== I79_005909, Peptidyl-prolyl cis-trans isomerase, Cricetulus griseus [G3H6F2] ==

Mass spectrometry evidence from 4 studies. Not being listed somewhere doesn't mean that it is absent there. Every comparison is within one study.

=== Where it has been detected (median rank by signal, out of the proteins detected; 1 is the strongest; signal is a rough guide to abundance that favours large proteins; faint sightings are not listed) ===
CHO-K1 cells — no. 1200 of 4400 (3 studies, 890 to 1200)
CHO-K1GS cells — no. 1300 of 4700 (1 study)

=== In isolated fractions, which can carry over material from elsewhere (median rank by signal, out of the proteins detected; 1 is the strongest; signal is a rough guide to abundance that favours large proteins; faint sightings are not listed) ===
CHO cells, subcellular fractions pooled — no. 870 of 4600 (1 study)